## Negative-ion plasma metabolites in human current versus never smokers aged 40–80

Current smokers with at least 20 pack-years, many of whom had chronic obstructive pulmonary disease, were compared with never smokers of similar age. Fasting plasma was profiled by negative-ion reversed-phase LC-MS. The liver sulfates inhaled aromatic compounds before they are excreted, so sulfate conjugates can track exposure to smoke.

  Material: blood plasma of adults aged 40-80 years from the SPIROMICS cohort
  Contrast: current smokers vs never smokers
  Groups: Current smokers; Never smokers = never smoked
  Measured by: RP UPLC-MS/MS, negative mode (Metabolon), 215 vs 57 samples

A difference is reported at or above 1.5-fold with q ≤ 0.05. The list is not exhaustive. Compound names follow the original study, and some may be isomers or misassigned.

Of 394 compounds compared, 8 were higher and 2 lower in “Current smokers” than in “Never smokers”.

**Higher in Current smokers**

| metabolite | fold |
| --- | --- |
| 2-Naphthol sulfate | 4.1× |
| 3-Methylcatechol sulfate | 4.1× |
| 3-Hydroxypyridine sulfate | 3.9× |
| 4-Vinylphenol sulfate | 2.8× |
| 4-Ethylcatechol sulfate | 2.2× |
| 4-Ethylphenyl sulfate | 1.7× |
| 3-Ethylcatechol sulfate | 1.5× |
| Glycochenodeoxycholic acid 3-sulfate | 1.5× |

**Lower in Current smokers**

| name | fold |
| --- | --- |
| Ethyl beta-glucopyranoside | 1.7× |
| Tartronic acid | 1.5× |

Most of the compounds that rise are sulfated phenols and catechols derived from tobacco smoke, such as 2-naphthol from naphthalene, methyl- and ethylcatechols, vinylphenol and 3-hydroxypyridine, and they form a coherent exposure signature. Ethyl glucoside, which comes from alcoholic drinks and some foods, is lower in smokers, possibly reflecting differences in diet.